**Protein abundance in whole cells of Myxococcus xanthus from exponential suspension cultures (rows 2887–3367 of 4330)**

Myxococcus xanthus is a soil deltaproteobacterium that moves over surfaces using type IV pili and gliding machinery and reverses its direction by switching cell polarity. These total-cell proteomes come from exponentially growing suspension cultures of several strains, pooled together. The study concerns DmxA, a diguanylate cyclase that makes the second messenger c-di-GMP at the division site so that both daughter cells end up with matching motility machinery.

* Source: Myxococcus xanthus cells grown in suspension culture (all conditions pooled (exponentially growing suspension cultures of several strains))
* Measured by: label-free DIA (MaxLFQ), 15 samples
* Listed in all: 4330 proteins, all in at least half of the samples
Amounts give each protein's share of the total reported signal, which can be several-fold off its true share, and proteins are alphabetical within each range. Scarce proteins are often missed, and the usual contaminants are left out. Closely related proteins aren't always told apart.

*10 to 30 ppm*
Gene name	Name
acpS	Holo-[acyl-carrier-protein] synthase
agmG	Adventurous gliding motility protein AgmG
agmJ	Adventurous gliding motility protein AgmJ
carC	Phytoene dehydrogenase
carF	Carotenoid synthesis regulator CarF
cheB5	Protein-glutamate methylesterase/protein-glutamine glutaminase 5
cheY	Chemotaxis protein CheY
cscK	Fructokinase
difB	DifB protein
folK	2-amino-4-hydroxy-6-hydroxymethyldihydropteridine pyrophosphokinase
hflK	HflK protein
hrcA	Heat-inducible transcription repressor HrcA
hrpB	ATP-dependent helicase HrpB
idnK	Thermosensitive gluconokinase
lpxC	UDP-3-O-acyl-N-acetylglucosamine deacetylase
masK	Tyrosine-protein kinase MasK
mvk	Mevalonate kinase
MXAN_0013	PEGA domain-containing protein
MXAN_0043	TIGR02270 family protein
MXAN_0045	Conserved domain protein
MXAN_0091	Efflux transporter, HAE1 family, MFP subunit
MXAN_0097	HipA-like protein
MXAN_0107	Putative ABC transporter, permease protein
MXAN_0108	Putative ABC transporter, permease protein
MXAN_0111	Uncharacterized protein
MXAN_0116	Sigma-54 dependent transcriptional regulator, Fis family
MXAN_0118	Immunity MXAN-0049 protein domain-containing protein
MXAN_0173	Uncharacterized protein
MXAN_0201	Hydrolase, alpha/beta fold family
MXAN_0216	Putative long-chain-fatty-acid-CoA ligase
MXAN_0225	Putative long-chain-fatty-acid--CoA ligase
MXAN_0248	Uncharacterized protein
MXAN_0250	ABC transporter, ATP-binding protein
MXAN_0260	Putative cation transporter/universal stress family protein
MXAN_0266	Uncharacterized protein
MXAN_0300	Glycosyltransferase, MGT family
MXAN_0306	Uncharacterized protein
MXAN_0355	Putative pilus biogenesis operon protein
MXAN_0371	Uncharacterized protein
MXAN_0389	Uncharacterized protein
MXAN_0429	PI3K/PI4K catalytic domain-containing protein
MXAN_0450	CDP-alcohol phosphatidyltransferase family protein
MXAN_0484	Immunity MXAN-0049 protein domain-containing protein
MXAN_0506	Monooxygenase, flavin-contaning
MXAN_0521	HIT domain-containing protein
MXAN_0540	ATP-binding protein, ClpX family
MXAN_0552	Serine/threonine kinase family protein
MXAN_0579	SAM-dependent methyltransferase
MXAN_0606	Transporter, small conductance mechanosensitive ion channel (MscS) family
MXAN_0625	Aldehyde dehydrogenase
MXAN_0631	Transcriptional regulator, AraC family
MXAN_0640	DUF924 domain-containing protein
MXAN_0699	ER-bound oxygenase mpaB/mpaB'/Rubber oxygenase catalytic domain-containing protein
MXAN_0704	Short-chain fatty acid transporter
MXAN_0709	non-specific serine/threonine protein kinase
MXAN_0711	Uncharacterized protein
MXAN_0725	ABC1 domain protein
MXAN_0743	Uncharacterized protein
MXAN_0812	Macroglobulin domain-containing protein
MXAN_0813	Alpha-2-macroglobulin domain-containing protein
MXAN_0850	Oxidoreductase, molybdopterin-binding
MXAN_0876	Glycosyl transferase, group 2 family protein
MXAN_0888	Ser/Thr protein phosphatase family protein
MXAN_0892	NAD dependent epimerase/dehydratase family protein
MXAN_0938	Histidine kinase
MXAN_0965	Metallo-beta-lactamase domain-containing protein
MXAN_0984	Heavy metal efflux transporter, RND family, MFP subunit
MXAN_0985	Putative cobalt-zinc-cadmium resistance protein
MXAN_0993	Sensory box histidine kinase/response regulator
MXAN_1022	Putative membrane protein
MXAN_1025	Capsular exopolysaccharide family protein
MXAN_1030	Glycosyl transferase, group 1
MXAN_1033	Glycosyltransferase subfamily 4-like N-terminal domain-containing protein
MXAN_1036	Glycosyl transferase, group 2 family protein
MXAN_1055	Uncharacterized protein
MXAN_1077	Histidine kinase
MXAN_1101	UDP-N-acetylglucosamine 2-epimerase
MXAN_1107	Uncharacterized protein
MXAN_1138	Putative hydrolase
MXAN_1174	Secondary thiamine-phosphate synthase
MXAN_1241	Tetratricopeptide repeat protein
MXAN_1246	Hydrolase, NUDIX family
MXAN_1272	Ser/Thr protein phosphatase family protein
MXAN_1288	Carbamoyltransferase family protein
MXAN_1289	Phytanoyl-CoA dioxygenase family protein
MXAN_1292	Diiron oxygenase
MXAN_1297	Putative serine/threonine protein kinase
MXAN_1300	Uncharacterized protein
MXAN_1349	DNA-binding response regulator
MXAN_1353	Uncharacterized protein
MXAN_1379	Amidohydrolase family protein
MXAN_1409	Uncharacterized protein
MXAN_1419	Uncharacterized protein
MXAN_1421	Pseudouridine synthase
MXAN_1423	Tetratricopeptide repeat protein
MXAN_1472	Putative tRNA (Guanosine-2'-O-)-methyltransferase
MXAN_1484	ClpA/B family protein
MXAN_1512	Conserved domain protein
MXAN_1520	Oxidoreductase, short-chain dehydrogenase/reductase family
MXAN_1545	Threonylcarbamoyl-AMP synthase
MXAN_1553	Histidine kinase
MXAN_1567	Urea amidolyase-like protein
MXAN_1591	Helicase HerA central domain-containing protein
MXAN_1598	ABC transporter, permease protein, ABC-2 family
MXAN_1600	Aminotransferase, classs I
MXAN_1611	Cytochrome c family protein
MXAN_1646	Macro domain-containing protein
MXAN_1652	YdhG-like domain-containing protein
MXAN_1661	RNA polymerase sigma-70 factor, ECF subfamily
MXAN_1687	DUF3592 domain-containing protein
MXAN_1688	TonB family protein
MXAN_1705	Uncharacterized protein
MXAN_1709	Putative DNA-binding regulatory protein
MXAN_1769	NlpC/P60 family protein
MXAN_1813	Uncharacterized protein
MXAN_1905	DUF2326 domain-containing protein
MXAN_1927	Carboxypeptidase regulatory-like domain-containing protein
MXAN_2027	Ribosomal RNA small subunit methyltransferase E
MXAN_2031	Conserved domain protein
MXAN_2049	DnaJ domain protein
MXAN_2095	TIGR02270 family protein
MXAN_2137	Oxidoreductase, aldo/keto reductase family
MXAN_2200	Putative lipoprotein
MXAN_2204	RNA polymerase sigma-70 factor, group 3
MXAN_2216	Transcriptional regulator, AraC family
MXAN_2221	Peptidase, M27 (PrtB) family
MXAN_2254	Conserved domain protein
MXAN_2315	RIO1 family protein
MXAN_2343	Uncharacterized protein
MXAN_2364	Beta-lactamase
MXAN_2374	Cupin type-2 domain-containing protein
MXAN_2377	DUF423 domain-containing protein
MXAN_2381	Fe2OG dioxygenase domain-containing protein
MXAN_2387	DUF2378 family protein
MXAN_2398	TfuA-like core domain-containing protein
MXAN_2401	Methyltransferase
MXAN_2440	Uncharacterized protein
MXAN_2447	FliP/MopC/SpaP family protein
MXAN_2464	FHA domain protein
MXAN_2476	DUF4350 domain-containing protein
MXAN_2489	YdhG-like domain-containing protein
MXAN_2505	Putative general secretory pathway protein K
MXAN_2508	Prepilin-type N-terminal cleavage/methylation domain protein
MXAN_2532	Oxidoreductase, zinc-binding dehydrogenase family
MXAN_2533	Cys-tRNA(Pro)/Cys-tRNA(Cys) deacylase
MXAN_2547	Secondary thiamine-phosphate synthase enzyme
MXAN_2548	Pseudouridine synthase
MXAN_2556	Phosphatidate cytidylyltransferase
MXAN_2565	Uncharacterized protein
MXAN_2569	Uncharacterized protein
MXAN_2576	Putative membrane protein
MXAN_2577	Peptidase, M61 (Glycyl aminopeptidase) family
MXAN_2606	Sensor histidine kinase/response regulator
MXAN_2617	DNA helicase
MXAN_2619	Tetratricopeptide repeat protein
MXAN_2639	DUF3108 domain-containing protein
MXAN_2679	HAD-superfamily subfamily IB hydrolase, TIGR01490
MXAN_2732	Thioesterase family protein
MXAN_2735	Methyl-accepting chemotaxis protein
MXAN_2745	DnaJ domain protein
MXAN_2802	Methyltransferase domain-containing protein
MXAN_2833	ABC transporter, ATP-binding protein
MXAN_2844	Putative succinate-semialdehyde dehydrogenase
MXAN_2851	P/Homo B domain-containing protein
MXAN_2888	Coproporphyrinogen III oxidase family protein
MXAN_2896	FtsH ternary system domain-containing protein
MXAN_2903	Putative lipoprotein
MXAN_2920	Glycosyl transferase, group 1 family protein
MXAN_2951	ABC transporter, periplasmic substrate binding protein
MXAN_2956	Putative glycolate oxidase, GlcD subunit
MXAN_2964	Putative alpha-methylacyl-CoA racemase
MXAN_2965	Imelysin-like domain-containing protein
MXAN_2975	SH3 domain-containing protein
MXAN_2979	Tetratricopeptide repeat protein
MXAN_2996	GDSL-like lipase/acylhydrolase
MXAN_2999	Laccase domain protein
MXAN_3000	Putative lipoprotein
MXAN_3004	Biopolymer transporter ExbD
MXAN_3015	DnaJ domain protein
MXAN_3045	Putative lipoprotein
MXAN_3061	Alpha-L-glutamate ligases, RimK family
MXAN_3122	Putative monooxygenase subunit
MXAN_3163	OmpA domain protein
MXAN_3181	DUF2381 family protein
MXAN_3182	Serine/threonine protein kinase
MXAN_3183	Putative serine/threonine protein kinase
MXAN_3191	DAGKc domain-containing protein
MXAN_3210	Penicillin-binding protein transpeptidase domain protein
MXAN_3212	Uncharacterized protein
MXAN_3236	Phosphotransferase enzyme family protein
MXAN_3237	Uncharacterized protein
MXAN_3242	Conserved domain protein
MXAN_3251	Putative membrane protein
MXAN_3265	Protein-glutamine gamma-glutamyltransferase-like C-terminal domain-containing protein
MXAN_3267	Putative thiamine-phosphate pyrophosphorylase
MXAN_3275	VWA domain-containing protein
MXAN_3279	Transporter, CorA metal ion transporter family
MXAN_3331	Deoxynucleoside kinase family protein
MXAN_3333	Sigma-54 dependent transcriptional regulator, Fis family
MXAN_3354	HEAT repeat domain-containing protein
MXAN_3373	Tetratricopeptide repeat protein
MXAN_3391	Aha1 domain family protein
MXAN_3397	Ribonuclease Z family protein
MXAN_3403	6-O-methylguanine DNA methyltransferase, DNA-binding domain protein
MXAN_3426	RNA polymerase sigma factor
MXAN_3433	NadR/Ttd14 AAA domain-containing protein
MXAN_3436	Putative transcriptional regulator
MXAN_3500	Putative lipoprotein
MXAN_3504	Putative lipoprotein
MXAN_3524	Putative shikimate kinase
MXAN_3583	M3 family oligoendopeptidase
MXAN_3585	PilZ domain-containing protein
MXAN_3588	Putative membrane protein
MXAN_3624	Lantibiotic dehydratase N-terminal domain-containing protein
MXAN_3627	Muconolactone isomerase domain-containing protein
MXAN_3644	Isochorismatase
MXAN_3647	2,3-dihydro-2,3-dihydroxybenzoate dehydrogenase
MXAN_3661	Acetyltransferase, GNAT family
MXAN_3676	FTP domain-containing protein
MXAN_3694	Glycosyl hydrolase, family 13
MXAN_3703	Thioredoxin family protein
MXAN_3705	GAF domain/GGDEF domain protein
MXAN_3710	Serine/threonine protein kinase
MXAN_3711	DNA-binding response regulator, LuxR family
MXAN_3714	Pseudouridine synthase, RluA family
MXAN_3772	Putative lipoprotein
MXAN_3813	Bacteriocin-protection protein
MXAN_3853	DUF4440 domain-containing protein
MXAN_3887	DUF3592 domain-containing protein
MXAN_3888	DUF3616 domain-containing protein
MXAN_3901	Uncharacterized protein
MXAN_3920	Putative sporulation initiation inhibitor protein
MXAN_3933	Mixed type I polyketide synthase-peptide synthetase
MXAN_3938	Polyketide synthase
MXAN_3941	Polyketide synthase
MXAN_3946	Putative acyl carier protein
MXAN_3947	LnmK N-terminal domain-containing protein
MXAN_3973	Phytanoyl-CoA dioxygenase
MXAN_3981	DUF4336 domain-containing protein
MXAN_3998	SH3b domain-containing protein
MXAN_4005	FHA domain protein
MXAN_4006	Peptidase, S1C (Protease Do) subfamily
MXAN_4010	Acetyltransferase, GNAT family
MXAN_4017	Serine/threonine protein kinase
MXAN_4049	Serine/threonine protein kinase/response regulator/adenylate cyclase
MXAN_4050	Dioxygenase
MXAN_4053	Histidine kinase
MXAN_4061	Putative lipoprotein
MXAN_4062	Leucine-rich repeat domain protein
MXAN_4072	DNA-binding response regulator, LuxR family
MXAN_4077	Polyketide synthase type I
MXAN_4086	Ser/Thr protein phosphatase family protein
MXAN_4091	Tetratricopeptide repeat protein
MXAN_4092	Outer membrane protein beta-barrel domain-containing protein
MXAN_4160	DUF692 family protein
MXAN_4172	Putative ABC transporter, permease protein
MXAN_4173	Putative ABC transporter, permease protein
MXAN_4179	DUF2520 domain-containing protein
MXAN_4195	Uncharacterized protein
MXAN_4196	Sigma-54 dependent DNA-binding response regulator
MXAN_4239	Uncharacterized protein
MXAN_4244	Sensor histidine kinase / response regulator
MXAN_4245	Response regulator
MXAN_4255	Conserved domain protein
MXAN_4256	CHASE2 domain protein
MXAN_4257	Response regulator
MXAN_4261	Sigma-54 dependent DNA-binding response regulator
MXAN_4280	PLD phosphodiesterase domain-containing protein
MXAN_4281	Uncharacterized protein
MXAN_4330	Periplasmic serine protease, DO/DeqQ family
MXAN_4340	Uncharacterized protein
MXAN_4348	tRNA threonylcarbamoyladenosine biosynthesis protein TsaE
MXAN_4364	5'-nucleotidase family protein
MXAN_4367	Putative lipoprotein
MXAN_4396	Carboxypeptidase regulatory-like domain-containing protein
MXAN_4402	Non-ribosomal peptide synthetase
MXAN_4405	Peptide synthetase
MXAN_4413	Uncharacterized protein
MXAN_4419	Beta-hydroxylase, aspartyl/asparaginyl family
MXAN_4421	Putative lipoprotein
MXAN_4426	Putative membrane protein
MXAN_4441	Uncharacterized protein
MXAN_4442	Cell surface protein
MXAN_4462	CheW-like domain-containing protein
MXAN_4470	NAD-dependent epimerase/dehydratase family protein
MXAN_4482	Putative serine/threonine protein kinase
MXAN_4487	DUSAM domain-containing protein
MXAN_4545	Tetratricopeptide repeat protein
MXAN_4554	Lantibiotic dehydratase N-terminal domain-containing protein
MXAN_4568	Putative lipoprotein
MXAN_4584	MnmC-like methyltransferase domain-containing protein
MXAN_4615	Uncharacterized protein
MXAN_4649	FHA domain protein
MXAN_4656	DUF3108 domain-containing protein
MXAN_4657	Lipoprotein
MXAN_4658	Pilus biogenesis protein, TadE family
MXAN_4660	Pilus biogenesis protein, TadE family
MXAN_4661	Putative zinc-finger domain-containing protein
MXAN_4679	DUF58 domain-containing protein
MXAN_4680	Helicase/SNF2 domain protein
MXAN_4757	Putative chemotaxis protein CheW
MXAN_4775	Tetratricopeptide repeat protein
MXAN_4785	Sigma-54 dependent DNA-binding response regulator
MXAN_4798	Conserved domain protein
MXAN_4801	Type VI secretion system-associated lipoprotein
MXAN_4806	ImpA N-terminal domain-containing protein
MXAN_4811	ImpG/VasA
MXAN_4816	Thioredoxin domain-containing protein
MXAN_4827	Flavin reductase domain protein
MXAN_4868	Adventurous gliding motility protein CglF
MXAN_4871	Uncharacterized protein
MXAN_4878	ABC transporter, ATP-binding protein
MXAN_4880	ABC-type uncharacterized transport system domain-containing protein
MXAN_4914	F5/8 type C domain protein
MXAN_4925	Methyltransferase
MXAN_4955	Uncharacterized protein
MXAN_4970	Uncharacterized protein
MXAN_5029	Transcriptional regulator, MarR family
MXAN_5085	Putative phosphomethylpyrimidine kinase
MXAN_5117	S-adenosylmethionine-dependent methyltransferase domain-containing protein
MXAN_5132	PBS lyase
MXAN_5140	5'-nucleotidase
MXAN_5165	GMC oxidoreductase family protein
MXAN_5182	FG-GAP repeat protein
MXAN_5183	Peptide ABC transporter substrate-binding protein
MXAN_5205	Methylated-DNA-[protein]-cysteine S-methyltransferase family protein
MXAN_5245	RNA polymerase sigma factor 70 region 4 type 2 domain-containing protein
MXAN_5280	Putative lipoprotein
MXAN_5292	DUF4034 domain-containing protein
MXAN_5307	Bacteriocin-protection protein
MXAN_5313	DNA-binding response regulator
MXAN_5316	Transport permease protein
MXAN_5346	Ribosomal RNA methyltransferase FtsJ domain-containing protein
MXAN_5402	Putative cytochrome c
MXAN_5460	Peptidase, S9A (Prolyl oligopeptidase) subfamily
MXAN_5465	Acetyltransferase, GNAT family
MXAN_5483	Histidine kinase
MXAN_5486	Putative hydrolase
MXAN_5500	GDSL-like lipase/acylhydrolase domain protein
MXAN_5507	Uncharacterized protein
MXAN_5510	UPF0313 protein MXAN_5510
MXAN_5516	Pseudouridine synthase
MXAN_5526	UPF0178 protein MXAN_5526
MXAN_5528	Winged helix DNA-binding domain-containing protein
MXAN_5545	Transcriptional regulator, TetR family
MXAN_5549	Enoyl-CoA hydratase/isomerase family protein
MXAN_5572	Amidohydrolase-related domain-containing protein
MXAN_5573	Rhs element Vgr family protein
MXAN_5581	Putative lipoprotein
MXAN_5584	ABC transporter, ATP-binding protein
MXAN_5585	Dolichyl-phosphate-mannose-protein mannosyltransferase family protein
MXAN_5587	Lipoprotein
MXAN_5610	Putative penicillin-binding protein
MXAN_5613	Putative anti-sigma factor antagonist
MXAN_5628	Uncharacterized protein
MXAN_5629	Alcohol dehydrogenase, iron-containing
MXAN_5657	Tetratricopeptide repeat protein
MXAN_5681	Putative SAM-dependent methyltransferase
MXAN_5690	Transglycosylase, Slt family
MXAN_5720	Metallo-beta-lactamase family protein
MXAN_5803	Putative lipoprotein
MXAN_5824	Putative membrane protein
MXAN_5840	Prephenate dehydrogenase/chorismate mutase
MXAN_5895	Acyl-CoA dehydrogenase family protein
MXAN_5914	MOSC domain protein
MXAN_5965	SCP domain-containing protein
MXAN_5974	Hydrolase, alpha/beta fold family
MXAN_5993	RidA family protein
MXAN_6003	ABC transporter, ATP-binding protein
MXAN_6024	GNAT family N-acetyltransferase
MXAN_6058	RNA polymerase sigma-70 factor, ECF subfamily
MXAN_6071	Putative anthranilate synthase, glutamine amidotransferase component
MXAN_6097	Hydrolase, alpha/beta fold family
MXAN_6100	EamA-like transporter family protein
MXAN_6102	DUF790 domain-containing protein
MXAN_6109	XdhC/CoxI family protein
MXAN_6155	Alkylphosphonate utilization operon protein PhnA
MXAN_6161	Transcriptional regulator, GntR family
MXAN_6182	Acetyltransferase, GNAT family
MXAN_6204	Aldehyde dehydrogenase family protein
MXAN_6207	DUF676 domain-containing protein
MXAN_6252	Glyoxalase family protein
MXAN_6262	CENP-V/GFA domain-containing protein
MXAN_6263	Radical SAM core domain-containing protein
MXAN_6290	DNA alkylation repair protein
MXAN_6301	Putative fibronectin-binding protein
MXAN_6322	Phosphatase, Ppx/GppA family
MXAN_6327	DUF4230 domain-containing protein
MXAN_6360	IPT/TIG domain-containing protein
MXAN_6382	FHA domain protein
MXAN_6383	Ser/Thr protein phosphatase family protein
MXAN_6475	ABC transporter, ATP-binding protein
MXAN_6476	DUF4350 domain-containing protein
MXAN_6490	DUF547 domain-containing protein
MXAN_6493	PBS lyase
MXAN_6541	NAD+ kinase
MXAN_6549	Transcriptional regulator, ROK family
MXAN_6555	Beta-glucosidase
MXAN_6579	Putative TonB-dependent receptor
MXAN_6594	Putative membrane protein
MXAN_6638	Isoprenylcysteine carboxyl methyltransferase
MXAN_6646	Transcriptional regulator, MarR family
MXAN_6656	RNA 2',3'-cyclic phosphodiesterase
MXAN_6716	Putative TonB dependent receptor
MXAN_6717	Putative ATP-dependent helicase
MXAN_6761	Uncharacterized protein
MXAN_6767	AttH domain-containing protein
MXAN_6794	Uncharacterized protein
MXAN_6820	Putative lipoprotein
MXAN_6866	Sensory box histidine kinase
MXAN_6892	G domain-containing protein
MXAN_6894	DAC domain-containing protein
MXAN_6933	Putative restriction endonuclease domain-containing protein
MXAN_6934	ABC transporter, permease/ATP-binding protein
MXAN_6949	Putative chemotaxis protein CheW
MXAN_6951	Sensor histidine kinase/response regulator
MXAN_6966	Response regulator/sensory box histidine kinase
MXAN_6979	Histidine kinase
MXAN_6982	Methyltransferase domain-containing protein
MXAN_6984	Acetyltransferase, GNAT family
MXAN_7000	Putative lipoprotein
MXAN_7002	Histidine kinase
MXAN_7005	Putative lipoprotein
MXAN_7023	Putative lipoprotein
MXAN_7032	Outer membrane protein beta-barrel domain-containing protein
MXAN_7041	Cyclic nucleotide-binding domain protein
MXAN_7065	Uncharacterized protein
MXAN_7081	Putative lipoprotein
MXAN_7088	Uncharacterized protein
MXAN_7107	SCP-like family protein
MXAN_7134	Uncharacterized protein
MXAN_7137	TIGR02270 family protein
MXAN_7143	Sigma-54 dependent DNA-binding response regulator
MXAN_7190	Protein kinase domain-containing protein
MXAN_7232	Hydrolase, alpha/beta fold family
MXAN_7254	NAD(P)-binding domain-containing protein
MXAN_7269	Putative serine/threonine protein kinase
MXAN_7350	Uncharacterized protein
MXAN_7357	VWA containing CoxE family protein
MXAN_7361	Lipoprotein
MXAN_7363	Sensory box histidine kinase/response regulator
MXAN_7364	Response regulator
MXAN_7393	Sigma-54 factor interaction domain-containing protein
MXAN_7415	Bacterial sugar transferase
MXAN_7421	Chain length determinant family protein
MXAN_7426	Uncharacterized protein
MXAN_7435	Hydrolase, alpha/beta fold family
MXAN_7474	Putative lipoprotein
MXAN_7495	Drug resistance transporter, Bcr/CflA family
MXAN_7496	Hydrolase, alpha/beta fold family
nadD	Probable nicotinate-nucleotide adenylyltransferase
nth	Endonuclease III
pdxA	4-hydroxythreonine-4-phosphate dehydrogenase
pkn1	Serine/threonine-protein kinase PKN1
pkn6	Serine/threonine protein kinase Pkn6
pkn7	Serine/threonine protein kinase Pkn7
pkn8	Serine/threonine kinase PKN8
ptsH	Phosphocarrier protein HPR
queA	S-adenosylmethionine:tRNA ribosyltransferase-isomerase
recJ	Single-stranded-DNA-specific exonuclease RecJ
recO	DNA repair protein RecO
rhlE	ATP-dependent RNA helicase RhlE
rimK	Ribosomal protein S6 modification protein
rimM	Ribosome maturation factor RimM
rppA	Methyl-accepting protein RppA
ruvC	Crossover junction endodeoxyribonuclease RuvC
sbcC	Nuclease SbcCD, C subunit
sbcD	Nuclease SbcCD, D subunit
scpA	Segregation and condensation protein A
scpB	Segregation and condensation protein B
selA	L-seryl-tRNA(Sec) selenium transferase
selD	Selenide, water dikinase
socA	SocA oxidoreductase, short chain dehydrogenase/reductase family
thiE	Thiamine-phosphate synthase
tmk	Thymidylate kinase
topB	DNA topoisomerase
trmD	tRNA (guanine-N(1)-)-methyltransferase
trpD	Anthranilate phosphoribosyltransferase
tuf1	Elongation factor Tu 1
xseA	Exodeoxyribonuclease 7 large subunit
yacG	DNA gyrase inhibitor YacG